PS 42:11

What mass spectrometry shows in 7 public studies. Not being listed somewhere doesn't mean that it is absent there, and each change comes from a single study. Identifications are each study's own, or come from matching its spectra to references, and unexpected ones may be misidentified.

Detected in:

  retina (Mus musculus)  3 studies
  brain (Mus musculus)  2 studies
  skeletal muscle (Mus musculus)  2 studies
  kidney (Mus musculus)  1 study
  blood plasma (Mus musculus)  1 study
  sciatic nerve (Mus musculus)  1 study
  epididymal adipose tissue (Mus musculus)  1 study
  cerebral cortex (Mus musculus)  1 study
  liver (Mus musculus)  1 study
  spinal cord (Mus musculus)  1 study

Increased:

  Fads2 knockout vs wild type — brain of 8-10 week old male C57BL/6J mice — 2.2x (n=3)
  Cre-positive (Myrf loss) vs Cre-negative, 12 weeks after tamoxifen — brain of Plp1-iCKO-Myrf mice — 1.9x (n=5)
  Cre-positive (Myrf loss) vs Cre-negative, 12 weeks after tamoxifen — spinal cord of Plp1-iCKO-Myrf mice — 2.8x (n=5)

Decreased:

  Sob-AM2 chow vs control chow in Cre-positive mice, 18 weeks after tamoxifen — brain of Plp1-iCKO-Myrf mice — 2.8x (n=8)
  aged (112 weeks) vs young (8 weeks) — liver of male C57BL/6J mice — 1.7x (n=5)